== Endogenous peptides in human newly diagnosed glioblastoma 5-ALA-fluorescent periphery surgical aspirate fluid (<10 kDa fraction) ==

Patients given 5-aminolevulinic acid before surgery accumulate fluorescent protoporphyrin IX in tumor cells, so the surgeon can separate glowing tumor margin from non-fluorescent tissue. Ultrasonic aspirator (CUSA) fluid from the fluorescent (5-ALA positive) periphery of newly diagnosed glioblastomas was pooled, and its sub-10 kDa filtrate was analysed without digestion. The entries are therefore precursor proteins of naturally occurring peptides and fragments.

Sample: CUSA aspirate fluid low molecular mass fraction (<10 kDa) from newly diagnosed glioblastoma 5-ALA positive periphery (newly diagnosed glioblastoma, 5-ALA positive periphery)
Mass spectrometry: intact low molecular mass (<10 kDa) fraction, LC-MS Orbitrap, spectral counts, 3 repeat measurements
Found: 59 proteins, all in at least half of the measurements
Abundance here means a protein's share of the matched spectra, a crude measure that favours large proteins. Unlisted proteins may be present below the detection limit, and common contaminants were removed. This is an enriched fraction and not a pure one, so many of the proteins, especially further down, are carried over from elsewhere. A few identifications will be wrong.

HBB: 34%; HBA1: 8.4%; GFAP: 8.2%, known location: cytoplasm; H1-4: 7.1%, known location: nucleus and chromosome; VIM: 4.9%, known location: cytoplasm and cytoskeleton; TMSB4X: 3.1%, known location: cytoplasm and cytoskeleton; FGA: 3%, known location: secreted; MBP: 2.8%, known location: myelin membrane and nucleus; ACTB: 2.1%, known location: cytoplasm and cytoskeleton; MARCKS: 2%, known location: cell membrane and cytoplasm; TUBA1A: 2%, known location: cytoplasm and cytoskeleton; DPYSL2: 1.5%, known location: cytoplasm and cytosol; GAPDH: 1.4%, known location: cytoplasm and cytosol; HMGN2: 1.3%, known location: nucleus and cytoplasm; H1-5: 1.1%, known location: nucleus and chromosome; MIF: 0.8%, known location: secreted and cytoplasm; TUBB: 0.74%, known location: cytoplasm and cytoskeleton; NRGN: 0.63%; ALB: 0.61%, known location: secreted; APOA1: 0.61%, known location: secreted; STMN1: 0.58%, known location: cytoplasm and cytoskeleton.
GYPA: 0.56%, known location: cell membrane; FGB: 0.54%, detected in 2 of 3, known location: secreted; BLVRB: 0.53%, known location: cytoplasm; ANXA1: 0.53%, known location: nucleus and cytoplasm; H2BC26: 0.52%, known location: nucleus and chromosome; AQP4: 0.49%, known location: cell membrane and basolateral cell membrane; H1-2: 0.47%, known location: nucleus and chromosome; GAP43: 0.42%, known location: cell membrane and cell projection; MAP4: 0.41%, known location: cytoplasm and cytoskeleton; TTR: 0.38%, known location: secreted and cytoplasm; RPL29: 0.33%, known location: cytoplasm; SLC1A3: 0.31%, known location: cell membrane; PGK1: 0.31%, known location: cytoplasm and cytosol; RPL19: 0.31%, known location: cytoplasm; APOC3: 0.31%, known location: secreted; EEF1A1: 0.28%, detected in 2 of 3, known location: cytoplasm and nucleus; H1-3: 0.27%, known location: nucleus and chromosome; PARK7: 0.27%, known location: cell membrane and cytoplasm; C3: 0.26%, known location: secreted and cell surface; HMGN4: 0.26%, known location: nucleus; SLC2A1: 0.26%, known location: cell membrane and melanosome.
TMSB10: 0.26%, known location: cytoplasm and cytoskeleton; CD44: 0.25%, known location: cell membrane and cell projection; ACTG1: 0.23%, detected in 2 of 3, known location: cytoplasm and cytoskeleton; HMGN3: 0.2%, detected in 2 of 3, known location: nucleus; PKM: 0.2%, detected in 2 of 3, known location: cytoplasm and nucleus; HP1BP3: 0.19%, known location: nucleus and chromosome; APOE: 0.19%, known location: secreted and extracellular space; RPS17: 0.19%, known location: cytoplasm and nucleus; ANK1: 0.19%, known location: cytoplasm and cytoskeleton; H1-0: 0.19%, known location: nucleus and chromosome; NEFM: 0.19%, known location: cytoplasm and cytoskeleton; HNRNPA2B1: 0.19%, known location: nucleus and nucleoplasm; SPTA1: 0.17%, detected in 2 of 3, known location: cytoplasm and cytoskeleton; CD99: 0.17%, detected in 2 of 3, known location: membrane; GYPC: 0.17%, detected in 2 of 3, known location: cell membrane; HNRNPA3: 0.17%, detected in 2 of 3, known location: nucleus; AHSG: 0.17%, detected in 2 of 3, known location: secreted.

Blood is a major contributor: the hemoglobin chains are the top two entries, and red-cell membrane proteins (glycophorin A, ankyrin-1, erythrocytic spectrin) appear further down. GFAP and vimentin fragments are prominent, and the neuronal protein neurogranin is also detected, as expected for tissue at the tumor margin. Values are each precursor's share of the peptide spectra, not amounts, and the three replicates are repeat LC-MS runs of one pool from four patients.